DE 18:2

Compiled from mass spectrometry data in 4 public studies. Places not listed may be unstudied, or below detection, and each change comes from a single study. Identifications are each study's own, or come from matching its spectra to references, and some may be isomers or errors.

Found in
blood plasma (Homo sapiens): 1 study
HT-1080 cells (Homo sapiens): 1 study
heart ventricle (Mus musculus): 1 study
blood plasma (Mus musculus): 1 study

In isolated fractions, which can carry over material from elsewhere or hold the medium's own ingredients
kidney cortex, mitochondria (Rattus norvegicus): 1 study

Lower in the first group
alkylglycerol diet vs standard chow, in dilated cardiomyopathy — blood plasma of 26-week-old female mice — 1.6× (n=7)
alkylglycerol diet vs standard chow, in non-transgenic mice — blood plasma of 26-week-old female mice — 2.5× (n=11)